Title: Homo sapiens Phospholipid transfer protein (PLTP) (entries 1 to 187 of 374)

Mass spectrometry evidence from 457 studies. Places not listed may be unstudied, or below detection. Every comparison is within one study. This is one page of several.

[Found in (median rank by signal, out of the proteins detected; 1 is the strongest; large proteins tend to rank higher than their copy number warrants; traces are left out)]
* amniotic fluid: rank 100 of 1700 (2 studies, 88 to 110)
* tear fluid: rank 120 of 2100 (8 studies, middle half 96 to 170)
* carotid atherosclerotic plaque: rank 190 of 3000 (2 studies, 140 to 230)
* cerebrospinal fluid: rank 98 of 650 (33 studies, middle half 71 to 130)
* carotid artery: rank 140 of 1200 (2 studies, 100 to 180)
* surgical drain fluid: rank 180 of 1700 (1 study)
* drain fluid: rank 200 of 1500 (1 study)
* mural thrombus: rank 250 of 1700 (1 study)
* synovial fluid: rank 110 of 310 (3 studies, 87 to 140)
* mitral valve: rank 270 of 1900 (2 studies, 200 to 330)
* sputum: rank 240 of 1400 (4 studies, 170 to 590)
* aortic valve: rank 410 of 3800 (1 study)
* tear fluid and conjunctival cells: rank 220 of 1100 (1 study)
* ocular surface: rank 270 of 1600 (1 study)
* wound fluid: rank 190 of 750 (1 study)
* sonicate fluid: rank 310 of 1900 (2 studies, 220 to 390)
* arterial media: rank 190 of 670 (1 study)
* exhaled breath condensate: rank 120 of 270 (1 study)
* follicular fluid: rank 230 of 980 (1 study)
* femoral artery: rank 460 of 3600 (1 study)
* nucleus pulposus: rank 240 of 830 (1 study)
* saliva: rank 240 of 770 (9 studies, middle half 170 to 310)
* seroma fluid: rank 130 of 210 (1 study)
* exhaled breath condensate (Homo sapiens with Mycobacterium tuberculosis): rank 140 of 240 (1 study)
* aqueous humor: rank 260 of 740 (6 studies, 160 to 330)
* blood plasma: rank 190 of 380 (41 studies, middle half 180 to 210)
* pancreatic β-like cell spheroids: rank 490 of 2400 (1 study)
* blood serum: rank 200 of 400 (19 studies, middle half 160 to 230)
* olfactory mucosa: rank 590 of 3300 (1 study)
* blood plasma (Homo sapiens with Severe acute respiratory syndrome coronavirus 2): rank 180 of 290 (1 study)
* nasal secretions: rank 390 of 1400 (1 study)
* saliva (microbial community with Homo sapiens): rank 350 of 1100 (1 study)
* NP/inner annulus fibrosus: rank 330 of 990 (1 study)
* vitreous humor: rank 260 of 600 (4 studies, 150 to 390)
* lens capsule: rank 290 of 700 (2 studies, 280 to 310)
* inner annulus fibrosus: rank 360 of 970 (1 study)
* bile: rank 530 of 2000 (2 studies, 440 to 620)
* infrarenal aorta: rank 610 of 2300 (1 study)
* breast: rank 770 of 3600 (4 studies, 680 to 2700)
* choroid plexus organoids: rank 1000 of 6300 (1 study)
* liver metastasis: rank 1100 of 7000 (1 study)
* pleura: rank 1000 of 5500 (1 study)
* seminal vesicle: rank 610 of 1800 (1 study)
* bronchoalveolar lavage fluid: rank 620 of 1800 (5 studies, 410 to 1100)
* medulla-derived Silk-Ovarioids: rank 380 of 580 (1 study)
* muscle-tendon tissue: rank 940 of 3000 (1 study)
* blood: rank 540 of 950 (1 study)
* dermal interstitial fluid: rank 650 of 1300 (1 study)
* perirhinal cortex: rank 1300 of 4900 (1 study)
* gingival crevicular fluid (Homo sapiens with microbial community): rank 920 of 2500 (1 study)
* ovarian carcinoma: rank 1200 of 4400 (1 study)
* anus: rank 960 of 2600 (1 study)
* exocrine pancreas: rank 1400 of 5800 (2 studies, 980 to 1900)
* mammary gland: rank 590 of 950 (1 study)
* visceral adipose tissue: rank 950 of 2500 (1 study)
* kidney organoids: rank 1300 of 3800 (2 studies)
* iPSC-derived cardiomyocyte differentiation culture: rank 1300 of 4400 (1 study)
* anterior lens capsule: rank 1500 of 5500 (1 study)
* outer annulus fibrosus: rank 810 of 1500 (1 study)
* trigeminal ganglion: rank 1000 of 2300 (1 study)
* skin: rank 1400 of 4200 (6 studies, 820 to 2600)
* left ventricle myocardium: rank 1100 of 2700 (1 study)
* intervertebral disc: rank 840 of 1400 (1 study)
* 3D intestinal model: rank 750 of 1100 (1 study)
* meninges: rank 1200 of 2800 (2 studies, 910 to 1500)
* hESC-derived organoids: rank 2000 of 7200 (1 study)
* uterine fluid: rank 1200 of 2400 (1 study)
* pancreatic islets: rank 1700 of 4700 (1 study)
* melanoma: rank 2000 of 6100 (2 studies, 1100 to 2800)
* right ventricle myocardium: rank 1300 of 2600 (1 study)
* brainstem organoids: rank 1400 of 3000 (1 study)
* ovary: rank 1200 of 2300 (1 study)
* thoracic aorta: rank 2200 of 6800 (1 study)
* lung: rank 2600 of 8800 (3 studies, 2000 to 2900)
* U-87 MG cells: rank 1500 of 3000 (3 studies, 990 to 1900)
* myocardium: rank 1500 of 2800 (1 study)
* microglia: rank 2400 of 7200 (1 study)
* decidua: rank 1200 of 1900 (1 study)
* pancreatic stroma: rank 1300 of 2000 (1 study)
* cultured adipocytes: rank 2200 of 6000 (1 study)
* myospheres: rank 1400 of 2500 (1 study)
* exocrine pancreas parenchyma: rank 1500 of 2500 (1 study)
* skull: rank 2000 of 4200 (2 studies, 1100 to 2800)
* thyroid: rank 1300 of 1900 (1 study)
* cortical organoids: rank 2100 of 4800 (3 studies, 1600 to 3200)
* CD4+CCR6+ T cells: rank 2200 of 5000 (1 study)
* heart: rank 2100 of 4400 (2 studies, 1200 to 2900)
* subcutaneous adipose tissue: rank 2200 of 4800 (2 studies, 2200 to 2300)
* skeletal muscle: rank 2300 of 4900 (2 studies, 1400 to 3100)
* iPSC-derived astrocytes: rank 2700 of 6800 (4 studies, 1600 to 3300)
* placenta barrier model: rank 2900 of 7000 (1 study)
* endometrium: rank 2200 of 4000 (1 study)
* ChiPS4 cells: rank 2100 of 3900 (1 study)
* blood platelets: rank 2200 of 4100 (1 study)
* retinal pigment epithelium: rank 2900 of 7100 (1 study)
* kidney: rank 2800 of 6400 (1 study)
* left atrium: rank 2600 of 5300 (1 study)
* breast tumor: rank 2400 of 4800 (2 studies, 1900 to 3000)
* bile duct: rank 2400 of 4600 (1 study)
* OE19 cells: rank 2000 of 3200 (1 study)
* head and neck squamous cell carcinoma tumor: rank 3400 of 9200 (1 study)
* SW1463 cells: rank 3400 of 8600 (1 study)
* prostate cancer organoids: rank 3100 of 7100 (1 study)
* cerebral organoids: rank 2900 of 6500 (6 studies, 1800 to 3700)
* iPSC-derived cardioids: rank 2500 of 4600 (1 study)
* nasal mucosa: rank 2300 of 4000 (1 study)
* thyroid gland: rank 2400 of 4100 (2 studies, 2300 to 2500)
* glioblastoma: rank 3400 of 8300 (2 studies, 1600 to 5100)
* lung tumor: rank 2800 of 5700 (4 studies, 2000 to 4800)
* pancreas: rank 3000 of 6200 (3 studies, 2500 to 4300)
* BT-549 cells: rank 3300 of 7500 (1 study)
* trophectoderm-like cells: rank 3600 of 8600 (1 study)
* brain organoids (Homo sapiens with Oropouche virus): rank 2800 of 5200 (1 study)
* stem cell-derived islets: rank 2700 of 4700 (1 study)
* iPSC-derived retinal pigment epithelium: rank 3400 of 7600 (1 study)
* induced pluripotent stem cells: rank 3500 of 7900 (11 studies, middle half 2600 to 4500)
* prostate: rank 2700 of 4700 (2 studies, 1300 to 4200)
* ovarian tumor: rank 3500 of 7300 (3 studies, 2200 to 3500)
* liver: rank 2800 of 4600 (2 studies, 1900 to 3700)
* metastatic pancreatic ductal adenocarcinoma tumor: rank 3400 of 7000 (1 study)
* DKFZ-BT66 cells: rank 3100 of 5700 (1 study)
* colon: rank 2900 of 4800 (3 studies, 1500 to 4300)
* adrenal gland: rank 3500 of 6900 (2 studies, 3200 to 3800)
* CA1 region of hippocampus: rank 3100 of 5300 (1 study)
* A375R cells: rank 3200 of 5600 (1 study)
* urinary bladder: rank 2900 of 4600 (1 study)
* 2-cell embryo: rank 3400 of 6100 (1 study)
* right atrium: rank 3200 of 5300 (1 study)
* dermal fibroblasts: rank 3700 of 7100 (2 studies, 2700 to 4700)
* Ewing sarcoma xenograft tumors (Homo sapiens with Mus musculus): rank 3300 of 5600 (1 study)
* lentoid bodies: rank 4100 of 8700 (1 study)
* 22Rv1 cells: rank 3800 of 7300 (1 study)
* MelJuSo cells: rank 3600 of 6700 (1 study)
* Kasumi-1 cells: rank 2900 of 4200 (1 study)
* brain: rank 3600 of 6300 (1 study)
* substantia nigra: rank 3300 of 5200 (1 study)
* hippocampus: rank 3300 of 5300 (1 study)
* cerebral cortex: rank 3600 of 6100 (2 studies, 2800 to 4300)
* differentiated neural progenitor cells: rank 3600 of 5900 (1 study)
* kidney cortex: rank 3600 of 6200 (1 study)
* midbrain organoids: rank 3700 of 6300 (1 study)
* germinal vesicle oocytes: rank 3600 of 6000 (1 study)
* iPSC-derived cardiomyocytes: rank 4500 of 8500 (2 studies, 4200 to 4800)
* foreskin fibroblasts: rank 4700 of 9000 (1 study)
* BE(2)-C cells: rank 4300 of 7400 (1 study)
* K562 cells: rank 4400 of 7700 (2 studies, 4200 to 4600)
* pancreatic tumor: rank 4500 of 8200 (2 studies, 3800 to 5300)
* synovial membrane: rank 4200 of 7000 (1 study)
* A375 cells: rank 3800 of 5800 (1 study)
* hepatic stellate cells: rank 4000 of 6400 (1 study)
* blastocyst: rank 3800 of 5800 (1 study)
* KYSE-270 cells: rank 4700 of 8300 (1 study)
* D283 Med cells: rank 5200 of 9600 (1 study)
* embryonic stem cells: rank 4500 of 6900 (3 studies, 2400 to 5000)
* colorectal tumor: rank 4800 of 8000 (2 studies, 3600 to 6000)
* MEL202 R625G-DEG cells: rank 4800 of 7900 (1 study)
* Ewing sarcoma cells: rank 4600 of 7300 (1 study)
* kidney tubulointerstitium: rank 4500 of 6800 (1 study)
* HMC3 cells: rank 5000 of 8200 (1 study)
* colon goblet cells: rank 4600 of 6800 (1 study)
* TT cells: rank 5000 of 8100 (1 study)
* colon organoids: rank 4900 of 7500 (1 study)
* medulloblastoma: rank 4700 of 7200 (1 study)
* VCaP cells: rank 4800 of 7100 (1 study)
* PC-3 cells: rank 5200 of 8300 (2 studies, 5000 to 5400)
* valve interstitial cells: rank 5100 of 7600 (1 study)
* IMR-90 cells: rank 5100 of 7500 (1 study)
* iPSC-derived astrocytes (Homo sapiens with JC polyomavirus): rank 5200 of 7600 (1 study)
* iPSC-derived dopaminergic neurons: rank 5600 of 8800 (1 study)
* embryoid bodies: rank 6200 of 9500 (1 study)
* HCT116 cells: rank 7100 of 11000 (1 study)

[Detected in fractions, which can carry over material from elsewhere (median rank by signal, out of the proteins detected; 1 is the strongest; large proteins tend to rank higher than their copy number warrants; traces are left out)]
* HEK293T cells, culture medium: rank 14 of 1600 (1 study)
* cerebral organoids, culture medium: rank 6 of 79 (1 study)
* HEK293 cells, culture medium: rank 39 of 2500 (1 study)
* cerebrospinal fluid, extracellular vesicles: rank 32 of 1300 (1 study)
* iPSC-derived astrocytes, culture medium: rank 65 of 3100 (1 study)
* blood plasma, HDL: rank 21 of 200 (1 study)
* NB-19 cells, culture medium: rank 46 of 750 (1 study)
* ascites, extracellular vesicles: rank 68 of 1600 (2 studies, 54 to 81)
* iPSC-derived cardiomyocytes, culture medium: rank 69 of 1500 (1 study)
* Kelly cells, culture medium: rank 47 of 690 (1 study)
* musculoskeletal amyloidoma, Congo red-positive regions: rank 29 of 260 (1 study)
* keratinocytes, culture medium: rank 81 of 1600 (1 study)
* cerebral organoids, extracellular vesicles: rank 72 of 1300 (1 study)
* H1975 cells, culture medium: rank 72 of 1200 (1 study)
* amniotic fluid, extracellular vesicles: rank 130 of 3400 (3 studies, 75 to 230)
* amniotic fluid, depleted of abundant proteins (Homo sapiens with Human cytomegalovirus): rank 75 of 960 (1 study)